Rattus norvegicus Dystrophin (Dmd) [P11530]

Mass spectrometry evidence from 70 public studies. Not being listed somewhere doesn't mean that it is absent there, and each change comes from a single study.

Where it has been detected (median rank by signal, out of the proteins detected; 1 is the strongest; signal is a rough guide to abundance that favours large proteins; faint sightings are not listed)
heart ventricle | no. 83 of 2100 (1 study)
left atrium | no. 170 of 5600 (1 study)
right atrium | no. 190 of 5700 (1 study)
left ventricle | no. 230 of 5400 (1 study)
right ventricle | no. 200 of 3200 (2 studies, 180 to 220)
cardiomyocyte-neuron co-culture | no. 220 of 2500 (1 study)
heart left ventricle | no. 300 of 3300 (5 studies, 12 to 380)
submandibular gland | no. 380 of 4700 (1 study)
heart | no. 300 of 2100 (13 studies, middle half 150 to 420)
gastrocnemius muscle | no. 190 of 400 (1 study)
trigeminal ganglion | no. 700 of 4800 (1 study)
muscle | no. 400 of 1400 (1 study)
plantaris muscle | no. 370 of 1100 (1 study)
skeletal muscle | no. 600 of 2600 (2 studies, 510 to 690)
cardiomyocytes | no. 720 of 3500 (4 studies, 150 to 1500)
cardiac fibroblasts | no. 650 of 2800 (1 study)
atrial cardiomyocytes | no. 900 of 4400 (1 study)
tibialis anterior muscle | no. 360 of 640 (1 study)
prostate | no. 950 of 3900 (1 study)
spinal cord | no. 1300 of 6200 (3 studies, 470 to 1900)
colon | no. 730 of 1800 (1 study)
lung | no. 1200 of 5100 (3 studies, 1200 to 2400)
nucleus accumbens | no. 1600 of 5900 (2 studies, 1000 to 2100)
lateral septum | no. 1300 of 3800 (1 study)
neurointermediate lobe of pituitary | no. 1900 of 7400 (2 studies, 1600 to 2200)
kidney | no. 1700 of 5100 (5 studies, 1300 to 3600)
frontal cortex | no. 1900 of 5800 (2 studies, 1700 to 2200)
cochlea | no. 1100 of 2000 (1 study)
brain | no. 1400 of 2800 (3 studies, 870 to 2500)
medial amygdala | no. 1800 of 4500 (1 study)
hippocampus | no. 1900 of 5000 (6 studies, 1600 to 3300)
testis | no. 1500 of 2800 (1 study)
cerebellar white matter | no. 2200 of 4900 (1 study)
liver | no. 1900 of 3500 (5 studies, 1600 to 3600)
spleen | no. 1700 of 2600 (1 study)
cerebellum molecular layer | no. 2400 of 5100 (1 study)
Sertoli cells | no. 2400 of 4400 (1 study)
cortical neurons | no. 2600 of 4700 (1 study)
neocortex | no. 2200 of 3300 (1 study)
medial prefrontal cortex | no. 2600 of 4500 (1 study)
R28 cells | no. 2800 of 4200 (1 study)
bone marrow mesenchymal stromal cells | no. 4100 of 7300 (1 study)

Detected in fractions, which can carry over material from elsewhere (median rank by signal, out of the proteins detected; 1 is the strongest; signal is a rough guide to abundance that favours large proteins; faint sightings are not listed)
heart, mitochondria | no. 81 of 790 (1 study)
right ventricle, mitochondria | no. 320 of 2500 (1 study)
frontal cortex, synaptosomes | no. 1400 of 6700 (1 study)

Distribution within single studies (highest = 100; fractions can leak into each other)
heart 100, skeletal muscle 68, brain 19, lung 18, down to liver 5
skeletal muscle 100, lung 17, kidney 12, testis 8

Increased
3 days of differentiation vs undifferentiated myoblasts — membrane-enriched fraction of rat L6 myoblast cell line differentiated into myotubes — 1.6-fold (n=3)
7-day myotubes vs undifferentiated myoblasts — membrane-enriched fraction of rat L6 myoblast cell line differentiated into myotubes — 5.6-fold (n=3)

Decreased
TNBS-induced ulcerative colitis vs untreated control — colon tissue of rats — 2.3-fold (n=3)
bronchopulmonary dysplasia model with vehicle vs sham — lungs of neonatal rats — quantified only in Sham (n=6)

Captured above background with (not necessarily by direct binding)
AKAP2 immunoprecipitation vs control IgG — anti-AKAP2 immunoprecipitations from primary rat cardiac fibroblasts — quantified only in AKAP2 IP (n=3)

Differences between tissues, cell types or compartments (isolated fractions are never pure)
cardiac fibroblasts vs cardiomyocytes — Rattus norvegicus — 2.3-fold higher (n=3)
liver vs brain — Rattus norvegicus — 3.9-fold lower (n=8, technical repeats)
skeletal muscle vs liver, both fresh frozen — Rattus norvegicus — 9.6-fold higher (n=4)
leg muscle vs kidney — Rattus norvegicus — 9.1-fold higher (n=4)

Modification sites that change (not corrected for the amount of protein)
S3615 phosphorylation (P11530): myocardial hypertrophy and fibrosis model vs control — rat cardiac cells in an in vitro model of myocardial hypertrophy and fibrosis — 1.8-fold lower (n=3)